## Gamma-aminobutyric acid receptor subunit alpha-1 (GABRA1) in Macaca mulatta

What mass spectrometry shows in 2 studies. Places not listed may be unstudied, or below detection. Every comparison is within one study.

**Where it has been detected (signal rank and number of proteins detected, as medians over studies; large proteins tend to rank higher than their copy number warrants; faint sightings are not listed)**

frontal pole | #740 of 6000 (1 study)
superior temporal gyrus | #820 of 6000 (1 study)
supramarginal gyrus | #900 of 6200 (1 study)
primary visual cortex | #800 of 1200 (1 study)
hypothalamus | #2100 of 6100 (1 study)
hippocampus | #2000 of 5800 (1 study)